## Gallus gallus RUFY3 (Uncharacterized protein)

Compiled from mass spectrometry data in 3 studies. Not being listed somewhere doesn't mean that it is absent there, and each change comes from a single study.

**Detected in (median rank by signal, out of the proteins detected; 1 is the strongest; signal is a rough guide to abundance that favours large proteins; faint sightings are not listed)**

* bursa of Fabricius (Gallus gallus with Reticuloendotheliosis virus); rank 1500 of 5600 (1 study)
* DT40 cells; rank 2600 of 6100 (1 study)

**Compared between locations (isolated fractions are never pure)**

* migrasomes (collagen) vs cell body [Gallus gallus embryo cells]: 1.4x lower (n=3)
* migrasomes (trypsin) vs cell body [Gallus gallus embryo cells]: 1.7x lower (n=2)